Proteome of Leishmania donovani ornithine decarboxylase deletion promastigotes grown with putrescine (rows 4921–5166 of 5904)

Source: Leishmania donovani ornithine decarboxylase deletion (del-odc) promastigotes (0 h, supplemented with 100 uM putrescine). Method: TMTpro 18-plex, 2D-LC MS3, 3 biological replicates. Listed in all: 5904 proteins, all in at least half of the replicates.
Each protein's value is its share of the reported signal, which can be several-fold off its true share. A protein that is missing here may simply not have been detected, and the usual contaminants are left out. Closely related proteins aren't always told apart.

LDBPK_290800 (Transmembrane protein) [E9BKM6]: 6.3 ppm; LDBPK_241500 (Protein kinase, putative) [E9BH13]: 6.3 ppm; LDBPK_330580 (Uncharacterized protein) [E9BPY7]: 6.3 ppm; LDBPK_261730 (Uncharacterized protein) [E9BII5]: 6.3 ppm; LDBPK_060850 (Uncharacterized protein) [E9B8U5]: 6.3 ppm; LDBPK_242280 (Uncharacterized protein) [E9BH90]: 6.3 ppm; LDBPK_010160 (Sm domain-containing protein) [E9B780]: 6.3 ppm; LDBPK_151560 (Uncharacterized protein) [E9BCJ5]: 6.3 ppm; LDBPK_353580 (Uncharacterized protein) [E9BSM9]: 6.3 ppm; LDBPK_210050 (Uncharacterized protein) [E9BEZ0]: 6.3 ppm; LDBPK_343760 (Uncharacterized protein) [E9BRH4]: 6.3 ppm; LDBPK_366730 (Uncharacterized protein) [E9BV29]: 6.3 ppm; LDBPK_330690 (EF-hand domain-containing protein) [E9BPZ8]: 6.3 ppm; LDBPK_161330 (Uncharacterized protein) [E9BCY7]: 6.2 ppm; LDBPK_290930 (Cytochrome b5 heme-binding domain-containing protein) [E9BKN6]: 6.2 ppm; LDBPK_110530 (Glycosyltransferase 61 catalytic domain-containing protein) [E9BAP1]: 6.2 ppm; LDBPK_090460 (Protein kinase, putative) [E9B9T3]: 6.2 ppm; LDBPK_191520 (Eukaryotic translation initiation factor-like protein) [E9BEE1]: 6.2 ppm; LDBPK_365020 (200 kDa antigen p200) [E9BUL0]: 6.2 ppm; LDBPK_201760 (Uncharacterized protein) [E9BEX4]: 6.2 ppm.
LDBPK_341280 (Uncharacterized protein) [E9BQS9]: 6.2 ppm; LDBPK_201480 (SET domain-containing protein) [E9BEU7]: 6.2 ppm; LDBPK_050430 (Calcineurin-like phosphoesterase family protein) [E9B8D3]: 6.2 ppm; LDBPK_200590 (MORN repeat family protein) [E9BEK6]: 6.2 ppm; LDBPK_300620 (Protein kinase, putative) [E9BLF6]: 6.2 ppm; LDBPK_110200 (Uncharacterized protein) [E9BAK8]: 6.1 ppm; LDBPK_010350 (Mitochondrial pyruvate carrier) [E9B799]: 6.1 ppm; LDBPK_302090 (AAA domain-containing protein) [E9BLV2]: 6.1 ppm; LDBPK_010250 (Beta_helix domain-containing protein) [E9B789]: 6.1 ppm; LDBPK_323220 (Chaperone protein DNAj, putative) [E9BP72]: 6.1 ppm; LDBPK_301700 (AAA domain-containing protein) [E9BLR3]: 6.1 ppm; LDBPK_366020 (Uncharacterized protein) [E9BUV9]: 6.1 ppm; LDBPK_270220 (SET domain-containing protein) [E9BIV7]: 6.1 ppm; LDBPK_365440 (Uncharacterized protein) [E9BUQ1]: 6.1 ppm; LDBPK_120180 (Uncharacterized protein) [E9BAZ5]: 6.1 ppm; LDBPK_130250 (Uncharacterized protein) [E9BBA0]: 6.1 ppm; LDBPK_332980 (Uncharacterized protein) [E9BPN6]: 6.1 ppm; LDBPK_301350 (Vacuolar assembly protein vps41, putative) [E9BLM8]: 6 ppm; LDBPK_060300 (MYND finger domain-like protein) [E9B8P1]: 6 ppm; LDBPK_160310 (Protein kinase, putative) [E9BCN5]: 6 ppm.
LDBPK_313140 (Uncharacterized protein) [E9BN84]: 6 ppm; LDBPK_291380 (Uncharacterized protein) [E9BKT4]: 6 ppm; LDBPK_331400 (Uncharacterized protein) [E9BQ71]: 6 ppm; LDBPK_171200 (3-oxo-5-alpha-steroid 4-dehydrogenase-like protein) [E9BDE2]: 6 ppm; LDBPK_290260 (Thymine-7-hydroxylase, putative) [E9BKH2]: 6 ppm; LDBPK_220990 (Protein kinase domain-containing protein) [E9BFW5]: 6 ppm; LDBPK_323250 (Uncharacterized protein) [E9BP75]: 6 ppm; LDBPK_030250 (Transmembrane protein) [E9B7P3]: 6 ppm; LDBPK_341220 (Dus domain-containing protein) [E9BQS3]: 6 ppm; LDBPK_100100 (PSP1 C-terminal domain-containing protein) [E9BA58]: 6 ppm; LDBPK_342230 (Tr-type G domain-containing protein) [E9BR21]: 6 ppm; LDBPK_090550 (Uncharacterized protein) [E9B9U2]: 6 ppm; LDBPK_280450 (Uncharacterized protein) [E9BK83]: 6 ppm; LDBPK_231750 (Ciliary basal body-associated, B9 family protein) [E9BGI9]: 6 ppm; LDBPK_230490 (Permease-like protein) [E9BG69]: 5.9 ppm; LDBPK_352940 (SpoU_methylase domain-containing protein) [E9BSG4]: 5.9 ppm; LDBPK_365720 (Uncharacterized protein) [E9BUS9]: 5.9 ppm; LDBPK_361150 (Uncharacterized protein) [E9BTH5]: 5.9 ppm; LDBPK_070170 (Maoc family dehydratase-like protein) [E9B913]: 5.9 ppm; LDBPK_364520 (SET domain-containing protein) [E9BUG0]: 5.9 ppm.
LDBPK_080370 (Uncharacterized protein) [E9B9E2]: 5.9 ppm; LDBPK_040320 (Mitochondrial exoribonuclease DSS-1, putative) [E9B7Z8]: 5.9 ppm; LDBPK_343820 (Arrestin-like N-terminal domain-containing protein) [E9BRI0]: 5.9 ppm; LDBPK_303330 (Serine/threonine phosphatase, putative) [E9BM76]: 5.9 ppm; LDBPK_120740 (N-ethylmaleimide reductase-like protein) [E9BB56]: 5.9 ppm; LDBPK_311710 (Uncharacterized protein) [E9BMU5]: 5.9 ppm; LDBPK_241950 (Cyclin 11, putative) [E9BH57]: 5.9 ppm; LDBPK_342050 (Uncharacterized protein) [E9BR03]: 5.9 ppm; LDBPK_343120 (Uncharacterized protein) [E9BRB0]: 5.9 ppm; LDBPK_252310 (COP9 signalosome complex subunit 2) [E9BHY5]: 5.9 ppm; LDBPK_312920 (Uncharacterized protein) [E9BN62]: 5.9 ppm; LDBPK_360380 (Uncharacterized protein) [E9BT97]: 5.8 ppm; LDBPK_302210 (C3H1-type domain-containing protein) [E9BLW4]: 5.8 ppm; LDBPK_352650 (Ubiquitin-like domain-containing protein) [E9BSD5]: 5.8 ppm; LDBPK_010150 (Uncharacterized protein) [E9B779]: 5.8 ppm; LDBPK_251200 (LMBR1-like membrane family protein) [E9BHM4]: 5.8 ppm; LDBPK_201000 (Uncharacterized protein) [E9BEP9]: 5.8 ppm; LDBPK_040730 (Uncharacterized protein) [E9B838]: 5.8 ppm; LDBPK_282510 (Uncharacterized protein) [E9BJX1]: 5.8 ppm; LDBPK_312130 (Uncharacterized protein) [E9BMY4]: 5.8 ppm.
LDBPK_300290 (Uncharacterized protein) [E9BLC4]: 5.8 ppm; LDBPK_343370 (Phosphatidylinositol 4-kinase, putative) [E9BRD5]: 5.8 ppm; LDBPK_332790 (ThiF domain-containing protein) [E9BPL7]: 5.8 ppm; LDBPK_260710 (Uncharacterized protein) [E9BI84]: 5.8 ppm; LDBPK_250560 (Uncharacterized protein) [E9BHG0]: 5.8 ppm; LDBPK_332050 (Transmembrane protein) [E9BQD5]: 5.8 ppm; LDBPK_130320 (Sister chromatid cohesion protein) [E9BBA7]: 5.8 ppm; LDBPK_310790 (Uncharacterized protein) [E9BMK2]: 5.7 ppm; LDBPK_341400 (Leucine Rich repeat family protein) [E9BQU1]: 5.7 ppm; LDBPK_350790 (rRNA adenine N(6)-methyltransferase) [E9BRV5]: 5.7 ppm; LDBPK_321300 (PTHB1 N-terminus family protein) [E9BNN3]: 5.7 ppm; LDBPK_330800 (Uncharacterized protein) [E9BQ09]: 5.7 ppm; LDBPK_040080 (Uncharacterized protein) [E9B7X4]: 5.7 ppm; LDBPK_260690 (Uncharacterized protein) [E9BI82]: 5.7 ppm; LDBPK_300480 (Uncharacterized protein) [E9BLE2]: 5.7 ppm; LDBPK_354530 (Sm protein F) [E9BSX2]: 5.7 ppm; LDBPK_310720 (Uncharacterized protein) [E9BMJ5]: 5.7 ppm; LDBPK_312800 (Uncharacterized protein) [E9BN50]: 5.7 ppm; LDBPK_353510 (PEROXIDASE_4 domain-containing protein) [E9BSM2]: 5.7 ppm; LDBPK_365670 (Macrocin-O-methyltransferase (TylF) family protein) [E9BUS4]: 5.7 ppm.
LDBPK_080350 (Uncharacterized protein) [E9B9E0]: 5.7 ppm; LDBPK_041020 (rRNA biogenesis protein RRP36) [E9B867]: 5.7 ppm; LDBPK_367180 (RNA_lig_T4_1 domain-containing protein) [E9BV74]: 5.7 ppm; LDBPK_190750 (Uncharacterized protein) [E9BE70]: 5.7 ppm; LDBPK_312790 (Phosphatidylinositol-4-phosphate 5-kinase-like protein) [E9BN49]: 5.7 ppm; LDBPK_130340 (Uncharacterized protein) [E9BBA9]: 5.6 ppm; LDBPK_010710 (PLAC8_family_putative/Pfam:PF04749) [E9B7D5]: 5.6 ppm; LDBPK_340680 (Uncharacterized protein) [E9BQM2]: 5.6 ppm; LDBPK_251810 (PORR domain-containing protein) [E9BHT5]: 5.6 ppm; LDBPK_040530 (Zinc finger, C3HC4 type (RING finger) containing protein, putative) [E9B818]: 5.6 ppm; LDBPK_270860 (TatD related DNase family protein) [E9BJ20]: 5.6 ppm; LDBPK_090500 (Uncharacterized protein) [E9B9T7]: 5.6 ppm; LDBPK_050660 (Nitroreductase-like protein) [E9B8F6]: 5.6 ppm; LDBPK_290590 (Ankyrin repeats (3 copies) family protein) [E9BKK5]: 5.6 ppm; LDBPK_364340 (Uncharacterized protein) [E9BUE2]: 5.6 ppm; LDBPK_302350 (Zinc-finger protein, conserved) [E9BLX8]: 5.6 ppm; LDBPK_201110 (Uncharacterized protein) [E9BER0]: 5.6 ppm; LDBPK_201560 (Uncharacterized protein) [E9BEV5]: 5.6 ppm; LDBPK_292040 (Uncharacterized protein) [E9BL01]: 5.6 ppm; LDBPK_320830 (Uncharacterized protein) [E9BNI7]: 5.6 ppm.
LDBPK_231260 (Uncharacterized protein) [E9BGE0]: 5.6 ppm; LDBPK_200990 (Uncharacterized protein) [E9BEP8]: 5.6 ppm; LDBPK_322010 (Uncharacterized protein) [E9BNV3]: 5.6 ppm; LDBPK_191410 (PDZ domain-containing protein) [E9BED0]: 5.6 ppm; LDBPK_324130 (H/ACA ribonucleoprotein complex subunit) [E9BPG2]: 5.6 ppm; LDBPK_261370 (Uncharacterized protein) [E9BIE9]: 5.5 ppm; LDBPK_252460 (Uncharacterized protein) [E9BI00]: 5.5 ppm; LDBPK_071060 (Uncharacterized protein) [E9B996]: 5.5 ppm; LDBPK_321240 (Ankyrin repeats (3 copies) family protein) [E9BNM7]: 5.5 ppm; LDBPK_030310 (Uncharacterized protein) [E9B7P9]: 5.5 ppm; LDBPK_170670 (Acyl CoA binding protein, putative) [E9BD88]: 5.5 ppm; LDBPK_342450 (RNA helicase) [E9BR43]: 5.5 ppm; LDBPK_180440 (Phosphatidic acid phosphatase, putative) [E9BDM5]: 5.5 ppm; LDBPK_080840 (Mitochondrial DNA polymerase beta-PAK, putative) [E9B9I6]: 5.5 ppm; LDBPK_332220 (Glycerolphosphate mutase, putative) [E9BQF2]: 5.5 ppm; LDBPK_261420 (Uncharacterized protein) [E9BIF4]: 5.5 ppm; LDBPK_282630 (DUF676 domain-containing protein) [E9BJY3]: 5.5 ppm; LDBPK_151610 (Radical SAM core domain-containing protein) [E9BCK0]: 5.5 ppm; LDBPK_363300 (ADP-ribosylation factor GTPase activating protein, putative) [E9BU39]: 5.5 ppm; LDBPK_331640 (Uncharacterized protein) [E9BQ95]: 5.4 ppm.
LDBPK_302670 (Uncharacterized protein) [E9BM10]: 5.4 ppm; LDBPK_200470 (TFIIH basal transcription factor subunit) [E9BEJ4]: 5.4 ppm; LDBPK_201600 (Rab-GAP TBC domain-containing protein) [E9BEV9]: 5.4 ppm; LDBPK_362650 (Uncharacterized protein) [E9BTX4]: 5.4 ppm; LDBPK_292050 (EF-hand domain-containing protein) [E9BL02]: 5.4 ppm; LDBPK_280460 (Uncharacterized protein) [E9BK84]: 5.4 ppm; LDBPK_340060 (Uncharacterized protein) [E9BQG0]: 5.4 ppm; LDBPK_323030 (Uncharacterized protein) [E9BP54]: 5.4 ppm; LDBPK_321100 (Uncharacterized protein) [E9BNL3]: 5.4 ppm; LDBPK_120320 (Uncharacterized protein) [E9BB12]: 5.4 ppm; LDBPK_321350 (Protein kinase domain-containing protein) [E9BNN8]: 5.4 ppm; LDBPK_251080 (Uncharacterized protein) [E9BHL2]: 5.4 ppm; LDBPK_366380 (Cytoplasmic tRNA 2-thiolation protein 1) [E9BUZ5]: 5.4 ppm; LDBPK_341290 (ATP-dependent RNA helicase-like protein) [E9BQT0]: 5.3 ppm; LDBPK_311870 (Protein kinase-like protein) [E9BMW0]: 5.3 ppm; LDBPK_161340 (Diacylglycerol kinase (ATP)) [E9BCY8]: 5.3 ppm; LDBPK_291930 (Folliculin domain-containing protein) [E9BKZ0]: 5.3 ppm; LDBPK_344220 (Uncharacterized protein) [E9BRM1]: 5.3 ppm; LDBPK_171490 (Uncharacterized protein) [E9BDH1]: 5.3 ppm; LDBPK_311940 (Uncharacterized protein) [E9BMW7]: 5.3 ppm.
LDBPK_141430 (Uncharacterized protein) [E9BC25]: 5.3 ppm; LDBPK_090670 (Uncharacterized protein) [E9B9V4]: 5.3 ppm; LDBPK_081090 (Pre-mRNA-splicing factor SLU7) [E9B9K9]: 5.3 ppm; LDBPK_050300 (Phosphate carrier protein, mitochondrial-like protein) [E9B8C0]: 5.3 ppm; LDBPK_313060 (NAD(+) diphosphatase) [E9BN76]: 5.3 ppm; LDBPK_270870 (Uncharacterized protein) [E9BJ21]: 5.3 ppm; LDBPK_131070 (Uncharacterized protein) [E9BBI1]: 5.3 ppm; LDBPK_141060 (Hypothetical_protein_conserved) [E9BBY8]: 5.3 ppm; LDBPK_250330 (Uncharacterized protein) [E9BHD7]: 5.2 ppm; LDBPK_364230 (Zinc carboxypeptidase, putative) [E9BUD1]: 5.2 ppm; LDBPK_270410 (Uncharacterized protein) [E9BIX5]: 5.2 ppm; LDBPK_270760 (Uncharacterized protein) [E9BJ10]: 5.2 ppm; LDBPK_330040 (Uncharacterized protein) [E9BPT3]: 5.2 ppm; LDBPK_344170 (Uncharacterized protein) [E9BRL6]: 5.2 ppm; LDBPK_140590 (Uncharacterized protein) [E9BBU4]: 5.2 ppm; LDBPK_171330 (Uncharacterized protein) [E9BDF5]: 5.2 ppm; LDBPK_230200 (Uncharacterized protein) [E9BG40]: 5.2 ppm; LDBPK_301950 (Uncharacterized protein) [E9BLT8]: 5.2 ppm; LDBPK_060170 (Uncharacterized protein) [E9B8M8]: 5.2 ppm; LDBPK_343400 (PNPLA domain-containing protein) [E9BRD8]: 5.2 ppm.
LDBPK_181480 (Uncharacterized protein) [E9BDX9]: 5.2 ppm; LDBPK_352740 (Uncharacterized protein) [E9BSE4]: 5.2 ppm; LDBPK_220400 (Rab-GAP TBC domain-containing protein) [E9BFQ9]: 5.1 ppm; LDBPK_364710 (MTS domain-containing protein) [E9BUH9]: 5.1 ppm; LDBPK_331030 (Uncharacterized protein) [E9BQ32]: 5.1 ppm; LDBPK_343070 (Uncharacterized protein) [E9BRA5]: 5.1 ppm; LDBPK_170290 (BTB domain-containing protein) [E9BD50]: 5.1 ppm; LDBPK_020120 (RING-type domain-containing protein) [E9B7F9]: 5.1 ppm; LDBPK_350740 (SET domain-containing protein) [E9BRV1]: 5.1 ppm; LDBPK_180310 (Uncharacterized protein) [E9BDL2]: 5.1 ppm; LDBPK_120041 (Uncharacterized protein) [E9BAX8]: 5.1 ppm; LDBPK_330490 (Uncharacterized protein) [E9BPX8]: 5.1 ppm; LDBPK_151460 (RING-type domain-containing protein) [E9BCI5]: 5.1 ppm; LDBPK_241000 (Uncharacterized protein) [E9BGW3]: 5.1 ppm; LDBPK_281000 (Endonuclease/exonuclease/phosphatase-likeprotei n) [E9BKD8]: 5.1 ppm; LDBPK_281440 (Leucine Rich repeat family protein) [E9BJL5]: 5.1 ppm; LDBPK_311750 (Hypothetical_protein_conserved) [E9BMU9]: 5 ppm; LDBPK_040360 (Uncharacterized protein) [E9B802]: 5 ppm; LDBPK_354970 (DNA replication factor, putative) [E9BT16]: 5 ppm; LDBPK_324120 (Cyclic nucleotide-binding protein-like protein) [E9BPG1]: 5 ppm.
LDBPK_321180 (Mitochondrial carrier protein-like protein) [E9BNM1]: 5 ppm; LDBPK_140120 (Hypothetical_protein_conserved) [E9BBP7]: 5 ppm; LDBPK_240410 (Uncharacterized protein) [E9BGQ3]: 5 ppm; LDBPK_250590 (Uncharacterized protein) [E9BHG3]: 5 ppm; LDBPK_361020 (Uncharacterized protein) [E9BTG2]: 5 ppm; LDBPK_301190 (Uncharacterized protein) [E9BLL2]: 5 ppm; LDBPK_231300 (Probable methyltransferase BMT2 homolog) [E9BGE4]: 5 ppm; LDBPK_341340 (C3H1-type domain-containing protein) [E9BQT5]: 5 ppm; LDBPK_170560 (Uncharacterized protein) [E9BD77]: 5 ppm; LDBPK_150160 (C3H1-type domain-containing protein) [E9BC57]: 5 ppm; LDBPK_322980 (Prefoldin subunit family protein) [E9BP49]: 5 ppm; LDBPK_081070 (Uncharacterized protein) [E9B9K7]: 5 ppm; LDBPK_140940 (Uncharacterized protein) [E9BBX6]: 4.9 ppm; LDBPK_231010 (Uncharacterized protein) [E9BGC0]: 4.9 ppm; LDBPK_230630 (Oxidoreductase-like protein) [E9BG83]: 4.9 ppm; LDBPK_060420 (Uncharacterized protein) [E9B8Q3]: 4.9 ppm; LDBPK_365220 (Delta tubulin, putative) [E9BUN0]: 4.9 ppm; LDBPK_364370 (Uncharacterized protein) [E9BUE5]: 4.9 ppm; LDBPK_030020 (Uncharacterized protein) [E9B7M0]: 4.9 ppm; LDBPK_050690 (Sperm-tail PG-rich repeat family protein) [E9B8F9]: 4.9 ppm.
LDBPK_351360 (Uncharacterized protein) [E9BS12]: 4.9 ppm; LDBPK_050930 (Ubiquitin-conjugating enzyme, putative) [E9B8I3]: 4.9 ppm; LDBPK_322600 (PAP-associated domain-containing protein) [E9BP11]: 4.9 ppm; LDBPK_100260 (Uncharacterized protein) [E9BA74]: 4.9 ppm; LDBPK_352680 (Uncharacterized protein) [E9BSD8]: 4.9 ppm; LDBPK_060240 (Uncharacterized protein) [E9B8N5]: 4.9 ppm; LDBPK_170620 (Uncharacterized protein) [E9BD83]: 4.8 ppm; LDBPK_291800 (Uncharacterized protein) [E9BKX8]: 4.8 ppm; LDBPK_361780 (Uncharacterized protein) [E9BTN7]: 4.8 ppm; LDBPK_090740 (Uncharacterized protein) [E9B9W1]: 4.8 ppm; LDBPK_151280 (SET domain-containing protein) [E9BCG6]: 4.8 ppm; LDBPK_211770 (Vitamin B6 photo-protection and homoeostasis, putative) [E9BFG3]: 4.8 ppm; LDBPK_090590 (Uncharacterized protein) [E9B9U6]: 4.8 ppm; LDBPK_292600 (Protein kinase, putative) [E9BL57]: 4.8 ppm; LDBPK_366510 (Small G-protein, putative) [E9BV08]: 4.8 ppm; LDBPK_322880 (Rhodanese domain-containing protein) [E9BP39]: 4.8 ppm; LDBPK_090240 (Integral membrane protein) [E9B9R0]: 4.8 ppm; LDBPK_340800 (Uncharacterized protein) [E9BQN4]: 4.8 ppm; LDBPK_080880 (Uncharacterized protein) [E9B9J0]: 4.8 ppm; LDBPK_260060 (Uncharacterized protein) [E9BI18]: 4.8 ppm.
LDBPK_221140 (Uncharacterized protein) [E9BFX9]: 4.8 ppm; LDBPK_250370 (Uncharacterized protein) [E9BHE1]: 4.8 ppm; LDBPK_311060 (SET domain-containing protein) [E9BMN1]: 4.8 ppm; LDBPK_343310 (Uncharacterized protein) [E9BRC9]: 4.8 ppm; LDBPK_301400 (Uncharacterized protein) [E9BLN3]: 4.8 ppm; LDBPK_241780 (Ubiquitin-conjugating enzyme e2, putative) [E9BH40]: 4.8 ppm.